Protein content of untreated human HK-2 proximal tubule epithelial cells (rows 1–388 of 4661)

HK-2 is a human proximal tubule epithelial cell line from adult kidney, immortalized with HPV16 E6/E7 genes, and widely used to model tubular injury. These untreated cells were the controls in a study of how oxalate, a driver of calcium oxalate kidney stones, and sodium selenite affect tubular cells. Whole-cell lysates were measured by label-free mass spectrometry.

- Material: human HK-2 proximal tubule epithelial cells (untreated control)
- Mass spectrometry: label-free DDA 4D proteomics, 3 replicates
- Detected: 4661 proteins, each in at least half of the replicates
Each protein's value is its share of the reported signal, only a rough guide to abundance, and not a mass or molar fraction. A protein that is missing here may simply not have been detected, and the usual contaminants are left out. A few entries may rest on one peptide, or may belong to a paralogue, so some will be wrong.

| Rank | Symbol | Name | Share (ppm) |
| --- | --- | --- | --- |
| 1 | ACTB | Actin, cytoplasmic 1 | 54000 |
| 2 | ACTG1 | Actin, cytoplasmic 2 | 52000 |
| 3 | S100A10 | Protein S100-A10 | 24000 |
| 4 | LGALS1 | Galectin-1 | 21000 |
| 5 | HSPD1 | 60 kDa heat shock protein, mitochondrial | 21000 |
| 6 | TMSB4X | Thymosin beta-4 | 19000 |
| 7 | TMSB10 | Thymosin beta-10 | 18000 |
| 8 | VIM | Vimentin | 17000 |
| 9 | ANXA2 | Annexin A2 | 14000 |
| 10 | GAPDH | Glyceraldehyde-3-phosphate dehydrogenase | 13000 |
| 11 | HSPA5 | Endoplasmic reticulum chaperone BiP | 12000 |
| 12 | HNRNPA2B1 | Heterogeneous nuclear ribonucleoproteins A2/B1 | 10000 |
| 13 | HNRNPC | Heterogeneous nuclear ribonucleoproteins C1/C2 | 9400 |
| 14 | PFN1 | Profilin-1 | 8500 |
| 15 | NPM1 | Nucleophosmin | 7100 |
| 16 | ENO1 | Alpha-enolase | 7000 |
| 17 | PKM | Pyruvate kinase PKM | 7000 |
| 18 | EEF1A1 | Elongation factor 1-alpha 1 | 6700 |
| 19 | PRDX1 | Peroxiredoxin-1 | 6400 |
| 20 | PPIA | Peptidyl-prolyl cis-trans isomerase A | 5500 |
| 21 | UBB | Polyubiquitin-B | 5500 |
| 22 | RPS27A | Ubiquitin-ribosomal protein eS31 fusion protein | 5300 |
| 23 | RPLP2 | Large ribosomal subunit protein P2 | 4800 |
| 24 | CFL1 | Cofilin-1 | 4800 |
| 25 | UBA52 | Ubiquitin-ribosomal protein eL40 fusion protein | 4600 |
| 26 | UBC | Polyubiquitin-C | 4600 |
| 27 | HNRNPA1L2 | Heterogeneous nuclear ribonucleoprotein A1-like 2 | 4600 |
| 28 | HNRNPA1 | Heterogeneous nuclear ribonucleoprotein A1 | 4400 |
| 29 | CALR | Calreticulin | 4400 |
| 30 | MDH2 | Malate dehydrogenase, mitochondrial | 4200 |
| 31 | HSPE1 | 10 kDa heat shock protein, mitochondrial | 4200 |
| 32 | SH3BGRL3 | SH3 domain-binding glutamic acid-rich-like protein 3 | 4200 |
| 33 | ERH | Enhancer of rudimentary homolog | 4100 |
| 34 | VDAC1 | Non-selective voltage-gated ion channel VDAC1 | 4100 |
| 35 | ATP5F1B | ATP synthase F(1) complex subunit beta, mitochondrial | 4000 |
| 36 | SERPINH1 | Serpin H1 | 3900 |
| 37 | PDIA6 | Protein disulfide-isomerase A6 | 3900 |
| 38 | HSP90B1 | Endoplasmin | 3600 |
| 39 | PRDX3 | Thioredoxin-dependent peroxide reductase, mitochondrial | 3600 |
| 40 | HSPA8 | Heat shock cognate 71 kDa protein | 3600 |
| 41 | AKR1B1 | Aldo-keto reductase family 1 member B1 | 3400 |
| 42 | SOD2 | Superoxide dismutase [Mn], mitochondrial | 3200 |
| 43 | HNRNPK | Heterogeneous nuclear ribonucleoprotein K | 3100 |
| 44 | GLS | Glutaminase kidney isoform, mitochondrial | 3100 |
| 45 | SLC25A5 | ADP/ATP translocase 2 | 3000 |
| 46 | TUBB | Tubulin beta chain | 3000 |
| 47 | ALDOA | Fructose-bisphosphate aldolase A | 2800 |
| 48 | POTEE | POTE ankyrin domain family member E | 2600 |
| 49 | RPS12 | Small ribosomal subunit protein eS12 | 2600 |
| 50 | ATP5F1A | ATP synthase F(1) complex subunit alpha, mitochondrial | 2600 |
| 51 | P4HB | Protein disulfide-isomerase | 2500 |
| 52 | RTN4 | Reticulon-4 | 2500 |
| 53 | RPL38 | Large ribosomal subunit protein eL38 | 2400 |
| 54 | HSP90AB1 | Heat shock protein HSP 90-beta | 2400 |
| 55 | HNRNPU | Heterogeneous nuclear ribonucleoprotein U | 2300 |
| 56 | ACTBL2 | Beta-actin-like protein 2 | 2300 |
| 57 | YWHAE | 14-3-3 protein epsilon | 2300 |
| 58 | HNRNPH1 | Heterogeneous nuclear ribonucleoprotein H | 2300 |
| 59 | EEF1A2 | Elongation factor 1-alpha 2 | 2200 |
| 60 | RPSA | Small ribosomal subunit protein uS2 | 2200 |
| 61 | CALM1 | Calmodulin-1 | 2100 |
| 62 | HSPA9 | Stress-70 protein, mitochondrial | 2100 |
| 63 | KRT8 | Keratin, type II cytoskeletal 8 | 2100 |
| 64 | TUBA1C | Tubulin alpha-1C chain | 2100 |
| 65 | SRSF1 | Serine/arginine-rich splicing factor 1 | 2000 |
| 66 | RPL7A | Large ribosomal subunit protein eL8 | 2000 |
| 67 | TUBA1A | Tubulin alpha-1A chain | 2000 |
| 68 | UCHL1 | Ubiquitin carboxyl-terminal hydrolase isozyme L1 | 2000 |
| 69 | TUBA1B | Tubulin alpha-1B chain | 2000 |
| 70 | YWHAZ | 14-3-3 protein zeta/delta | 1900 |
| 71 | RCN1 | Reticulocalbin-1 | 1900 |
| 72 | PDIA3 | Protein disulfide-isomerase A3 | 1900 |
| 73 | CYCS | Cytochrome c | 1900 |
| 74 | EIF3I | Eukaryotic translation initiation factor 3 subunit I | 1900 |
| 75 | TPI1 | Triosephosphate isomerase | 1900 |
| 76 | HNRNPF | Heterogeneous nuclear ribonucleoprotein F | 1900 |
| 77 | LMNA | Prelamin-A/C | 1800 |
| 78 | CDK1 | Cyclin-dependent kinase 1 | 1800 |
| 79 | ENO3 | Beta-enolase | 1800 |
| 80 | RPS28 | Small ribosomal subunit protein eS28 | 1800 |
| 81 | CTSD | Cathepsin D | 1700 |
| 82 | RACK1 | Small ribosomal subunit protein RACK1 | 1700 |
| 83 | SRSF3 | Serine/arginine-rich splicing factor 3 | 1700 |
| 84 | TXN | Thioredoxin | 1700 |
| 85 | HNRNPD | Heterogeneous nuclear ribonucleoprotein D0 | 1700 |
| 86 | SYNCRIP | Heterogeneous nuclear ribonucleoprotein Q | 1700 |
| 87 | HSPB1 | Heat shock protein beta-1 | 1700 |
| 88 | CALU | Calumenin | 1700 |
| 89 | HNRNPM | Heterogeneous nuclear ribonucleoprotein M | 1700 |
| 90 | HMGA1 | High mobility group protein HMG-I/HMG-Y | 1700 |
| 91 | HNRNPA3 | Heterogeneous nuclear ribonucleoprotein A3 | 1600 |
| 92 | ACTN4 | Alpha-actinin-4 | 1600 |
| 93 | RPL22 | Large ribosomal subunit protein eL22 | 1600 |
| 94 | H2AZ2 | Histone H2A.V | 1600 |
| 95 | KRT18 | Keratin, type I cytoskeletal 18 | 1600 |
| 96 | LDHA | L-lactate dehydrogenase A chain | 1600 |
| 97 | TUBB4B | Tubulin beta-4B chain | 1600 |
| 98 | PGK1 | Phosphoglycerate kinase 1 | 1600 |
| 99 | GSTP1 | Glutathione S-transferase P | 1600 |
| 100 | H2AC7 | Histone H2A type 1-D | 1500 |
| 101 | H2AC6 | Histone H2A type 1-C | 1500 |
| 102 | VDAC2 | Non-selective voltage-gated ion channel VDAC2 | 1500 |
| 103 | HNRNPAB | Heterogeneous nuclear ribonucleoprotein A/B | 1400 |
| 104 | PTBP1 | Polypyrimidine tract-binding protein 1 | 1400 |
| 105 | CANX | Calnexin | 1400 |
| 106 | H2AZ1 | Histone H2A.Z | 1400 |
| 107 | SNRPD1 | Small nuclear ribonucleoprotein Sm D1 | 1400 |
| 108 | HSP90AA1 | Heat shock protein HSP 90-alpha | 1300 |
| 109 | CBX3 | Chromobox protein homolog 3 | 1300 |
| 110 | RAB7A | Ras-related protein Rab-7a | 1300 |
| 111 | CAVIN1 | Caveolae-associated protein 1 | 1300 |
| 112 | CYB5R3 | NADH-cytochrome b5 reductase 3 | 1300 |
| 113 | LDHB | L-lactate dehydrogenase B chain | 1300 |
| 114 | RPL36 | Large ribosomal subunit protein eL36 | 1300 |
| 115 | TUBA3C | Tubulin alpha-3C chain | 1300 |
| 116 | C1QBP | Complement component 1 Q subcomponent-binding protein, mitochondrial | 1300 |
| 117 | DNAJA2 | DnaJ homolog subfamily A member 2 | 1300 |
| 118 | DAD1 | Dolichyl-diphosphooligosaccharide--protein glycosyltransferase subunit DAD1 | 1300 |
| 119 | RPL18 | Large ribosomal subunit protein eL18 | 1300 |
| 120 | RPLP0 | Large ribosomal subunit protein uL10 | 1200 |
| 121 | RPL12 | Large ribosomal subunit protein uL11 | 1200 |
| 122 | PPIB | Peptidyl-prolyl cis-trans isomerase B | 1200 |
| 123 | NONO | Non-POU domain-containing octamer-binding protein | 1200 |
| 124 | TUBB2A | Tubulin beta-2A chain | 1200 |
| 125 | TUBB2B | Tubulin beta-2B chain | 1200 |
| 126 | TUBA3E | Tubulin alpha-3E chain | 1200 |
| 127 | GNG12 | Guanine nucleotide-binding protein G(I)/G(S)/G(O) subunit gamma-12 | 1200 |
| 128 | TUBB4A | Tubulin beta-4A chain | 1200 |
| 129 | SRSF7 | Serine/arginine-rich splicing factor 7 | 1200 |
| 130 | CCT2 | T-complex protein 1 subunit beta | 1200 |
| 131 | RPL3 | Large ribosomal subunit protein uL3 | 1200 |
| 132 | PRDX4 | Peroxiredoxin-4 | 1100 |
| 133 | PTGES3 | Prostaglandin E synthase 3 | 1100 |
| 134 | ATP5ME | ATP synthase F(0) complex subunit e, mitochondrial | 1100 |
| 135 | PPIF | Peptidyl-prolyl cis-trans isomerase F, mitochondrial | 1100 |
| 136 | ERP29 | Endoplasmic reticulum resident protein 29 | 1100 |
| 137 | MYH9 | Myosin-9 | 1100 |
| 138 | GANAB | Neutral alpha-glucosidase AB | 1100 |
| 139 | RPL10A | Large ribosomal subunit protein uL1 | 1100 |
| 140 | HNRNPL | Heterogeneous nuclear ribonucleoprotein L | 1100 |
| 141 | HMGB1 | High mobility group protein B1 | 1100 |
| 142 | ACTN1 | Alpha-actinin-1 | 1100 |
| 143 | RPL13A | Large ribosomal subunit protein uL13 | 1100 |
| 144 | SFPQ | Splicing factor, proline- and glutamine-rich | 1100 |
| 145 | SLC25A3 | Solute carrier family 25 member 3 | 1100 |
| 146 | RPL23A | Large ribosomal subunit protein uL23 | 1100 |
| 147 | H4C1 | Histone H4 | 1100 |
| 148 | AHNAK | Neuroblast differentiation-associated protein AHNAK | 1100 |
| 149 | RPS6 | Small ribosomal subunit protein eS6 | 1100 |
| 150 | ATP5PO | ATP synthase peripheral stalk subunit OSCP, mitochondrial | 1100 |
| 151 | TUBA4A | Tubulin alpha-4A chain | 1000 |
| 152 | TMPO | thymopoietin | 1000 |
| 153 | NCL | Nucleolin | 1000 |
| 154 | MYL6 | Myosin light polypeptide 6 | 1000 |
| 155 | RPS8 | Small ribosomal subunit protein eS8 | 1000 |
| 156 | CAPZA1 | F-actin-capping protein subunit alpha-1 | 1000 |
| 157 | H1-2 | Histone H1.2 | 1000 |
| 158 | RPS25 | Small ribosomal subunit protein eS25 | 1000 |
| 159 | SRSF2 | Serine/arginine-rich splicing factor 2 | 1000 |
| 160 | RPLP1 | Large ribosomal subunit protein P1 | 1000 |
| 161 | EEF2 | Elongation factor 2 | 1000 |
| 162 | LMNB1 | Lamin-B1 | 990 |
| 163 | TRAP1 | Heat shock protein 75 kDa, mitochondrial | 990 |
| 164 | TUFM | Elongation factor Tu, mitochondrial | 990 |
| 165 | YWHAQ | 14-3-3 protein theta | 990 |
| 166 | PGAM1 | Phosphoglycerate mutase 1 | 970 |
| 167 | RPS14 | Small ribosomal subunit protein uS11 | 960 |
| 168 | DBI | Acyl-CoA-binding protein | 960 |
| 169 | PTMA | Prothymosin alpha | 950 |
| 170 | CCT5 | T-complex protein 1 subunit epsilon | 950 |
| 171 | B2M | Beta-2-microglobulin | 930 |
| 172 | FUS | RNA-binding protein FUS | 930 |
| 173 | ILF2 | Interleukin enhancer-binding factor 2 | 920 |
| 174 | RAN | GTP-binding nuclear protein Ran | 920 |
| 175 | POTEF | POTE ankyrin domain family member F | 910 |
| 176 | NDUFAB1 | Acyl carrier protein, mitochondrial | 910 |
| 177 | FLNA | Filamin-A | 900 |
| 178 | RPS20 | Small ribosomal subunit protein uS10 | 890 |
| 179 | SLC25A6 | ADP/ATP translocase 3 | 890 |
| 180 | DHX9 | ATP-dependent RNA helicase A | 890 |
| 181 | HSD17B10 | 3-hydroxyacyl-CoA dehydrogenase type-2 | 880 |
| 182 | H1-5 | Histone H1.5 | 880 |
| 183 | CNPY2 | Protein canopy homolog 2 | 860 |
| 184 | H1-4 | Histone H1.4 | 860 |
| 185 | PHB1 | Prohibitin 1 | 850 |
| 186 | SEC61G | Protein transport protein Sec61 subunit gamma | 850 |
| 187 | EIF4A1 | Eukaryotic initiation factor 4A-I | 850 |
| 188 | RPN2 | Dolichyl-diphosphooligosaccharide--protein glycosyltransferase subunit 2 | 830 |
| 189 | TRA2B | Transformer-2 protein homolog beta | 830 |
| 190 | RPL30 | Large ribosomal subunit protein eL30 | 820 |
| 191 | CCT4 | T-complex protein 1 subunit delta | 810 |
| 192 | RPS21 | Small ribosomal subunit protein eS21 | 810 |
| 193 | MACROH2A1 | Core histone macro-H2A.1 | 800 |
| 194 | SPTAN1 | Spectrin alpha chain, non-erythrocytic 1 | 800 |
| 195 | PRKCSH | Glucosidase 2 subunit beta | 800 |
| 196 | HNRNPH3 | Heterogeneous nuclear ribonucleoprotein H3 | 790 |
| 197 | SNRPG | Small nuclear ribonucleoprotein G | 780 |
| 198 | DDX5 | Probable ATP-dependent RNA helicase DDX5 | 780 |
| 199 | EBP | 3-beta-hydroxysteroid-Delta(8),Delta(7)-isomerase | 770 |
| 200 | TAGLN2 | Transgelin-2 | 770 |
| 201 | MYDGF | Myeloid-derived growth factor | 770 |
| 202 | TCP1 | T-complex protein 1 subunit alpha | 770 |
| 203 | EEF1D | Elongation factor 1-delta | 770 |
| 204 | H1-3 | Histone H1.3 | 770 |
| 205 | C7orf50 | chromosome 7 open reading frame 50 | 760 |
| 206 | TUBB3 | Tubulin beta-3 chain | 760 |
| 207 | HSPE1-MOB4 | HSPE1-MOB4 readthrough | 760 |
| 208 | TGM2 | Protein-glutamine gamma-glutamyltransferase 2 | 760 |
| 209 | HNRNPDL | Heterogeneous nuclear ribonucleoprotein D-like | 750 |
| 210 | H3C15 | Histone H3.2 | 750 |
| 211 | TOMM6 | Mitochondrial import receptor subunit TOM6 homolog | 740 |
| 212 | PSMA5 | Proteasome subunit alpha type-5 | 740 |
| 213 | RPL28 | Large ribosomal subunit protein eL28 | 740 |
| 214 | ILF3 | Interleukin enhancer-binding factor 3 | 740 |
| 215 | HNRNPR | Heterogeneous nuclear ribonucleoprotein R | 730 |
| 216 | RBM3 | RNA-binding protein 3 | 720 |
| 217 | RPL23 | Large ribosomal subunit protein uL14 | 710 |
| 218 | VCP | Transitional endoplasmic reticulum ATPase | 710 |
| 219 | RPS15A | Small ribosomal subunit protein uS8 | 710 |
| 220 | ECHS1 | Enoyl-CoA hydratase, mitochondrial | 710 |
| 221 | CYB5B | Cytochrome b5 type B | 710 |
| 222 | SSR4 | Translocon-associated protein subunit delta | 710 |
| 223 | RPL9 | Large ribosomal subunit protein uL6 | 710 |
| 224 | YWHAB | 14-3-3 protein beta/alpha | 700 |
| 225 | XRCC6 | X-ray repair cross-complementing protein 6 | 700 |
| 226 | PSAP | Prosaposin | 700 |
| 227 | SHMT2 | Serine hydroxymethyltransferase, mitochondrial | 700 |
| 228 | RPS15 | Small ribosomal subunit protein uS19 | 690 |
| 229 | PDIA4 | Protein disulfide-isomerase A4 | 690 |
| 230 | COX5B | Cytochrome c oxidase subunit 5B, mitochondrial | 690 |
| 231 | RPL5 | Large ribosomal subunit protein uL18 | 680 |
| 232 | MYL12A | Myosin regulatory light chain 12A | 680 |
| 233 | RPN1 | Dolichyl-diphosphooligosaccharide--protein glycosyltransferase subunit 1 | 680 |
| 234 | ABRACL | Costars family protein ABRACL | 680 |
| 235 | HNRNPH2 | Heterogeneous nuclear ribonucleoprotein H2 | 670 |
| 236 | RPL17 | Large ribosomal subunit protein uL22 | 670 |
| 237 | CAPZB | F-actin-capping protein subunit beta | 660 |
| 238 | RPL4 | Large ribosomal subunit protein uL4 | 660 |
| 239 | EEF1B2 | Elongation factor 1-beta | 650 |
| 240 | SNRPD2 | Small nuclear ribonucleoprotein Sm D2 | 650 |
| 241 | CBX5 | Chromobox protein homolog 5 | 650 |
| 242 | RPS10 | Small ribosomal subunit protein eS10 | 650 |
| 243 | PRDX6 | Peroxiredoxin-6 | 650 |
| 244 | KHDRBS1 | KH domain-containing, RNA-binding, signal transduction-associated protein 1 | 650 |
| 245 | UQCRH | Cytochrome b-c1 complex subunit 6, mitochondrial | 640 |
| 246 | CS | Citrate synthase, mitochondrial | 640 |
| 247 | DAZAP1 | DAZ-associated protein 1 | 630 |
| 248 | YWHAG | 14-3-3 protein gamma | 630 |
| 249 | TPM4 | Tropomyosin alpha-4 chain | 630 |
| 250 | TMED10 | Transmembrane emp24 domain-containing protein 10 | 620 |
| 251 | RPL11 | Large ribosomal subunit protein uL5 | 620 |
| 252 | RPL21 | Large ribosomal subunit protein eL21 | 620 |
| 253 | PRPF19 | Pre-mRNA-processing factor 19 | 620 |
| 254 | CCT8 | T-complex protein 1 subunit theta | 620 |
| 255 | ATP5PD | ATP synthase peripheral stalk subunit d, mitochondrial | 620 |
| 256 | EIF4A3 | Eukaryotic initiation factor 4A-III | 620 |
| 257 | YWHAH | 14-3-3 protein eta | 610 |
| 258 | RAB1B | Ras-related protein Rab-1B | 610 |
| 259 | TMEM258 | Dolichyl-diphosphooligosaccharide--protein glycosyltransferase subunit TMEM258 | 610 |
| 260 | ACOT13 | Acyl-coenzyme A thioesterase 13 | 610 |
| 261 | RPS5 | Small ribosomal subunit protein uS7 | 610 |
| 262 | MRPS23 | Small ribosomal subunit protein mS23 | 600 |
| 263 | BSG | Basigin | 600 |
| 264 | CKAP4 | Cytoskeleton-associated protein 4 | 600 |
| 265 | HSPA2 | Heat shock-related 70 kDa protein 2 | 600 |
| 266 | FKBP1A | Peptidyl-prolyl cis-trans isomerase FKBP1A | 600 |
| 267 | MATR3 | Matrin-3 | 590 |
| 268 | DDX39B | Spliceosome RNA helicase DDX39B | 590 |
| 269 | U2AF2 | Splicing factor U2AF 65 kDa subunit | 590 |
| 270 | SPTBN1 | Spectrin beta chain, non-erythrocytic 1 | 590 |
| 271 | SOD1 | Superoxide dismutase [Cu-Zn] | 590 |
| 272 | TRIM28 | Transcription intermediary factor 1-beta | 590 |
| 273 | RAB5C | Ras-related protein Rab-5C | 580 |
| 274 | MGST1 | Microsomal glutathione S-transferase 1 | 570 |
| 275 | RPS3 | Small ribosomal subunit protein uS3 | 560 |
| 276 | NME2 | Nucleoside diphosphate kinase B | 560 |
| 277 | GOT2 | Aspartate aminotransferase, mitochondrial | 560 |
| 278 | CRYZ | Quinone oxidoreductase | 560 |
| 279 | H3-3A | Histone H3.3 | 560 |
| 280 | RPL8 | Large ribosomal subunit protein uL2 | 560 |
| 281 | YBX1 | Y-box-binding protein 1 | 560 |
| 282 | TPM3 | Tropomyosin alpha-3 chain | 560 |
| 283 | S100A11 | Protein S100-A11 | 550 |
| 284 | BANF1 | Barrier-to-autointegration factor | 550 |
| 285 | CLIC1 | Chloride intracellular channel protein 1 | 550 |
| 286 | ENO2 | Gamma-enolase | 550 |
| 287 | CHCHD3 | MICOS complex subunit MIC19 | 550 |
| 288 | CCT6A | T-complex protein 1 subunit zeta | 550 |
| 289 | TXNDC5 | Thioredoxin domain-containing protein 5 | 540 |
| 290 | RPS26 | Small ribosomal subunit protein eS26 | 540 |
| 291 | HSPA1L | Heat shock 70 kDa protein 1-like | 530 |
| 292 | HADHA | Trifunctional enzyme subunit alpha, mitochondrial | 530 |
| 293 | TPT1 | Translationally-controlled tumor protein | 530 |
| 294 | EPHX1 | Epoxide hydrolase 1 | 530 |
| 295 | MYL9 | Myosin regulatory light polypeptide 9 | 530 |
| 296 | GNB1 | Guanine nucleotide-binding protein G(I)/G(S)/G(T) subunit beta-1 | 520 |
| 297 | STAT1 | Signal transducer and activator of transcription 1-alpha/beta | 520 |
| 298 | PARK7 | Parkinson disease protein 7 | 520 |
| 299 | H3C1 | Histone H3.1 | 520 |
| 300 | OAT | Ornithine aminotransferase, mitochondrial | 520 |
| 301 | G3BP1 | Ras GTPase-activating protein-binding protein 1 | 520 |
| 302 | TKT | Transketolase | 520 |
| 303 | KRT19 | Keratin, type I cytoskeletal 19 | 510 |
| 304 | MSN | Moesin | 510 |
| 305 | PRDX5 | Peroxiredoxin-5, mitochondrial | 510 |
| 306 | CAPZA2 | F-actin-capping protein subunit alpha-2 | 510 |
| 307 | TUBA8 | Tubulin alpha-8 chain | 510 |
| 308 | GLUD1 | Glutamate dehydrogenase 1, mitochondrial | 510 |
| 309 | CISD1 | CDGSH iron-sulfur domain-containing protein 1 | 500 |
| 310 | EIF1 | Eukaryotic translation initiation factor 1 | 500 |
| 311 | SSBP1 | Single-stranded DNA-binding protein, mitochondrial | 500 |
| 312 | RPS27 | Small ribosomal subunit protein eS27 | 500 |
| 313 | DHCR24 | Delta(24)-sterol reductase | 500 |
| 314 | HNRNPA0 | Heterogeneous nuclear ribonucleoprotein A0 | 500 |
| 315 | SFN | 14-3-3 protein sigma | 500 |
| 316 | PSMB3 | Proteasome subunit beta type-3 | 500 |
| 317 | SNRPD3 | Small nuclear ribonucleoprotein Sm D3 | 500 |
| 318 | VAPA | Vesicle-associated membrane protein-associated protein A | 490 |
| 319 | RPS13 | Small ribosomal subunit protein uS15 | 490 |
| 320 | RPS4X | Small ribosomal subunit protein eS4, X isoform | 490 |
| 321 | ECI1 | Enoyl-CoA delta isomerase 1, mitochondrial | 490 |
| 322 | WDR1 | WD repeat-containing protein 1 | 490 |
| 323 | NCEH1 | Neutral cholesterol ester hydrolase 1 | 490 |
| 324 | EIF5A | Eukaryotic translation initiation factor 5A-1 | 490 |
| 325 | DDX39A | ATP-dependent RNA helicase DDX39A | 480 |
| 326 | MTPN | Myotrophin | 480 |
| 327 | AK2 | Adenylate kinase 2, mitochondrial | 480 |
| 328 | RPL17-C18orf32 | RPL17-C18orf32 readthrough | 480 |
| 329 | TXNDC12 | Thioredoxin domain-containing protein 12 | 480 |
| 330 | RNF2 | E3 ubiquitin-protein ligase RING2 | 470 |
| 331 | PHB2 | Prohibitin-2 | 470 |
| 332 | CCT7 | T-complex protein 1 subunit eta | 470 |
| 333 | STMN1 | Stathmin | 470 |
| 334 | RAB1A | Ras-related protein Rab-1A | 470 |
| 335 | SNRPE | Small nuclear ribonucleoprotein E | 470 |
| 336 | LRRC59 | Leucine-rich repeat-containing protein 59 | 470 |
| 337 | HSPA1A | Heat shock 70 kDa protein 1A | 460 |
| 338 | PON2 | Serum paraoxonase/arylesterase 2 | 460 |
| 339 | DDX17 | Probable ATP-dependent RNA helicase DDX17 | 450 |
| 340 | COX7A2 | Cytochrome c oxidase subunit 7A2, mitochondrial | 450 |
| 341 | SNRPA | U1 small nuclear ribonucleoprotein A | 450 |
| 342 | ANXA1 | Annexin A1 | 450 |
| 343 | GSTO1 | Glutathione S-transferase omega-1 | 450 |
| 344 | SNRPB | Small nuclear ribonucleoprotein-associated proteins B and B' | 450 |
| 345 | CDC42 | Cell division control protein 42 homolog | 450 |
| 346 | ARF1 | ADP-ribosylation factor 1 | 440 |
| 347 | ARF3 | ADP-ribosylation factor 3 | 440 |
| 348 | SERBP1 | SERPINE1 mRNA-binding protein 1 | 440 |
| 349 | PABPN1 | Polyadenylate-binding protein 2 | 440 |
| 350 | HSPH1 | Heat shock protein 105 kDa | 440 |
| 351 | BLOC1S2 | Biogenesis of lysosome-related organelles complex 1 subunit 2 | 440 |
| 352 | XRCC5 | X-ray repair cross-complementing protein 5 | 440 |
| 353 | RPL29 | Large ribosomal subunit protein eL29 | 440 |
| 354 | SNRPN | Small nuclear ribonucleoprotein-associated protein N | 430 |
| 355 | CLTC | Clathrin heavy chain 1 | 430 |
| 356 | RPS7 | Small ribosomal subunit protein eS7 | 430 |
| 357 | TXN2 | Thioredoxin, mitochondrial | 420 |
| 358 | CAPG | Macrophage-capping protein | 420 |
| 359 | HMGB3 | High mobility group protein B3 | 420 |
| 360 | H3-4 | Histone H3.1t | 410 |
| 361 | UBE2L3 | Ubiquitin-conjugating enzyme E2 L3 | 410 |
| 362 | H3-5 | Histone H3.3C | 410 |
| 363 | RBBP7 | Histone-binding protein RBBP7 | 410 |
| 364 | RPL27A | Large ribosomal subunit protein uL15 | 410 |
| 365 | NACA | nascent polypeptide associated complex subunit alpha | 410 |
| 366 | EEF1G | Elongation factor 1-gamma | 410 |
| 367 | CYB5A | Cytochrome b5 | 410 |
| 368 | EIF6 | Eukaryotic translation initiation factor 6 | 400 |
| 369 | ATP5PF | ATP synthase peripheral stalk subunit F6, mitochondrial | 400 |
| 370 | RPL32 | Large ribosomal subunit protein eL32 | 400 |
| 371 | PCNA | Proliferating cell nuclear antigen | 400 |
| 372 | CAST | Calpastatin | 400 |
| 373 | PIGK | GPI-anchor transamidase | 400 |
| 374 | RPS17 | Small ribosomal subunit protein eS17 | 400 |
| 375 | RAB2A | Ras-related protein Rab-2A | 400 |
| 376 | MYCBP | c-Myc-binding protein | 400 |
| 377 | CAP1 | Adenylyl cyclase-associated protein 1 | 400 |
| 378 | ST13 | Hsc70-interacting protein | 390 |
| 379 | DBN1 | Drebrin | 390 |
| 380 | HMGA2 | High mobility group protein HMGI-C | 390 |
| 381 | NUTF2 | Nuclear transport factor 2 | 390 |
| 382 | YBX3 | Y-box-binding protein 3 | 390 |
| 383 | PCBP2 | Poly(rC)-binding protein 2 | 390 |
| 384 | NME1-NME2 | NME1-NME2 readthrough | 390 |
| 385 | RPL7 | Large ribosomal subunit protein uL30 | 380 |
| 386 | PRDX2 | Peroxiredoxin-2 | 380 |
| 387 | GADD45GIP1 | Large ribosomal subunit protein mL64 | 380 |
| 388 | RANBP1 | Ran-specific GTPase-activating protein | 380 |

Cytoskeletal and housekeeping proteins lead the list: cytoplasmic actins, thymosins, profilin-1, cofilin-1, annexin A2, S100-A10 and glycolytic enzymes such as GAPDH, enolase and pyruvate kinase. Vimentin ranks high, as is usual for tubule epithelial cells grown in culture, where they take on some mesenchymal features. The kidney isoform of glutaminase, which supplies ammonia for acid excretion in the proximal tubule, is also among the more abundant proteins.